## Complex I-49kD (CG1970), Drosophila melanogaster

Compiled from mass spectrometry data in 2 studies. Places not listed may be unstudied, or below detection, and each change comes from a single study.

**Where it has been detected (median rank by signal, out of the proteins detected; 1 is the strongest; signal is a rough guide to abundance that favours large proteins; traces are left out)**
  whole body [#200 of 3100 (1 study)]
  female reproductive tract [#260 of 1700 (1 study)]
  male accessory gland [#550 of 1500 (1 study)]